## WWC2 (WW and C2 domain containing 2), Chlorocebus sabaeus

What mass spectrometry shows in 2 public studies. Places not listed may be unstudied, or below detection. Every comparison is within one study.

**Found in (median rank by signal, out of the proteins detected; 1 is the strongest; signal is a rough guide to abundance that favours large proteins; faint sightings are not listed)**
- Vero E6 cells (Chlorocebus sabaeus with Severe acute respiratory syndrome coronavirus 2) | no. 2500 of 6100 (1 study)
- Vero E6 cells | no. 2500 of 6100 (1 study)
- COS-7 cells | no. 4800 of 7900 (1 study)